**greA transcription elongation factor GreA, Vibrio parahaemolyticus**

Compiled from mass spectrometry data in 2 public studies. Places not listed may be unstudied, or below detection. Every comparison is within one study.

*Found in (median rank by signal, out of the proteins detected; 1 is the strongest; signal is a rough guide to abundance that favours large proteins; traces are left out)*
- cultured cells: #210 of 2200 (1 study)
- biofilm: #190 of 1600 (1 study)

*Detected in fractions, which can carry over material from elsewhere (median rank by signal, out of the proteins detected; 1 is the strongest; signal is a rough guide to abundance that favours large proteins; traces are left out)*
- cultured cells, culture medium: #240 of 1200 (1 study)